C-1-tetrahydrofolate synthase, mitochondrial (MIS1), Saccharomyces cerevisiae

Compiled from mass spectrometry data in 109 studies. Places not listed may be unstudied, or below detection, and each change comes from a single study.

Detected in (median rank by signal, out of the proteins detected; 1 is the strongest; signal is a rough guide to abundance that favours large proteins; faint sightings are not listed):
- colonies	#330 of 2500 (1 study)
- cultured cells	#500 of 3000 (85 studies, middle half 350 to 730)
- meiotic cells	#1000 of 2600 (1 study)

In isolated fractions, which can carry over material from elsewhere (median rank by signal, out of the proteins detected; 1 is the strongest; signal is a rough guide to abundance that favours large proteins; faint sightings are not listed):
- cultured cells, crude membranes	#64 of 3500 (1 study)
- cultured cells, mitochondria	#110 of 2600 (7 studies, 27 to 620)
- cultured cells, 3,000 g pellet	#150 of 3900 (1 study)
- cultured cells, 1,000 g pellet	#170 of 3900 (1 study)
- cultured cells, polysome fraction F4	#82 of 810 (1 study)
- cultured cells, heavy polysome fraction F5	#84 of 680 (1 study)
- cultured cells, polysome fraction F3	#100 of 840 (1 study)
- cultured cells, nucleus	#230 of 3400 (2 studies, 59 to 390)
- cultured cells, chromatin	#310 of 4300 (2 studies, 190 to 430)
- cultured cells, polysome fraction F2 (disomes)	#150 of 920 (1 study)
- cultured cells, insoluble fraction	#270 of 3000 (2 studies, 230 to 300)
- cultured cells, ribosomes	#240 of 1900 (1 study)
- cultured cells, vacuolar membrane	#290 of 2600 (1 study)
- cultured cells, 6,000 g pellet	#370 of 4000 (1 study)
- cultured cells, carbonate-washed membranes	#330 of 2900 (1 study)
- cultured cells, size-exclusion fraction 5 (high molecular weight)	#160 of 610 (1 study)
- cultured cells, size-exclusion fraction 6 (high molecular weight)	#160 of 580 (1 study)
- cultured cells, soluble fraction	#350 of 2700 (3 studies, 290 to 430)
- cultured cells, monosome fraction F1	#230 of 1000 (1 study)
- cultured cells, pellet fraction (high molecular weight complexes)	#210 of 830 (1 study)

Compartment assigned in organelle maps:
- mitochondrion	yeast cells

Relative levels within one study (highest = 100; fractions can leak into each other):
- fractions of cultured cells: crude membranes 100, whole 46, carbonate-washed membranes 38, ER membranes, Rtn1 immunoisolation 36
- fractions of cultured cells: 3,000 g pellet 100, 1,000 g pellet 83, 6,000 g pellet 27, 78,000 g pellet 2, down to 24,000 g pellet 1

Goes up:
- 12 °C vs 30 °C, in Saccharomyces cerevisiae bioethanol strain Ethanol Red grown in anaerobic glucose-limited chemostats: 19x (n=3)
- 0.45 mM H2O2 (15 min) vs untreated, monosome fraction, in sucrose gradient fractions of formaldehyde-crosslinked cytoplasmic extracts from Saccharomyces cerevisiae BY4741 cells: 3.6x (n=4)
- 10 mM 3-AT (15 min) vs untreated, monosome fraction, in sucrose gradient fractions of formaldehyde-crosslinked cytoplasmic extracts from Saccharomyces cerevisiae BY4741 cells: 2.1x (n=4)
- 2 h recovery vs YPE growth, wild type, in Saccharomyces cerevisiae cells: 1.8x (n=3)

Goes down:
- tunicamycin (4 h) vs untreated, in wild-type Saccharomyces cerevisiae cells grown in SCD medium: 1.6x (n=4)
- 46 °C for 30 min vs 25 °C, in soluble fraction of Saccharomyces cerevisiae cultures: 2.3x (n=3)
- ups1Δ vs wild type, in Saccharomyces cerevisiae cells grown in synthetic complete glucose medium: 2.4x (n=4)
- Hsf1 depletion with Msn2/Msn4 deletion vs wild type, at 37 °C for 60 min, in Saccharomyces cerevisiae cells: 1.5x (n=3)
- ethanol vs glucose as carbon source, wild type, in Saccharomyces cerevisiae cells: 2.2x (n=4)
- prior heat shock vs no heat shock, 1 h glucose starvation, in haploid Saccharomyces cerevisiae cells grown in SCD medium: 1.5x (n=4)

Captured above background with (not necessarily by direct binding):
- Nhp2-myc pull-down vs control pull-down, in anti-myc immunoprecipitates from Saccharomyces cerevisiae cells: quantified only in Nhp2-myc IP (n=3)
- Pab1-TAP pull-down vs total extract, in TAP-tag purifications from Saccharomyces cerevisiae cells vs total protein extract of Saccharomyces cerevisiae cells: 8.7x (n=3)
- Xrn1-TAP eluate vs total cell extract, post-diauxic shift, in Xrn1-TAP affinity purifications from Saccharomyces cerevisiae (BY4741 background) vs total cell extracts of Saccharomyces cerevisiae Xrn1-TAP strain (BY4741 background): 22x (n=3)
- Prp43-TAP pull-down vs untagged control pull-down, in TAP pull-downs from Saccharomyces cerevisiae BY4741 cells grown in YPD: 4.7x (n=4)
- intermembrane space APEX vs no APEX, wild type, in streptavidin pull-downs of biotinylated proteins from isolated mitochondria of Saccharomyces cerevisiae: 3.1x (n=4)

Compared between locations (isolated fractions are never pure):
- Elo3-isolated ER membranes vs whole cell lysate, in Saccharomyces cerevisiae cells expressing Elo3 bait grown in SCD complete medium: 3x lower (n=3)
- Rtn1-isolated ER membranes vs whole cell lysate, in Saccharomyces cerevisiae cells expressing Rtn1 bait grown in SCD complete medium: 3.4x lower (n=3)